## Anopheles gambiae AGAP006607 (Eukaryotic translation initiation factor 3 subunit I) [Q7PP77]

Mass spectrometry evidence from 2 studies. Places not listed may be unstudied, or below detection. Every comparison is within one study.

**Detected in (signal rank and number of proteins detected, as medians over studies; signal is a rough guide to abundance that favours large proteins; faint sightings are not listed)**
* salivary gland: rank 550 of 2600 (1 study)
* salivary gland (Anopheles gambiae with Plasmodium berghei): rank 610 of 3000 (1 study)
* Ag55 cells (Anopheles gambiae with Autographa californica multiple nucleopolyhedrovirus): rank 430 of 1300 (1 study)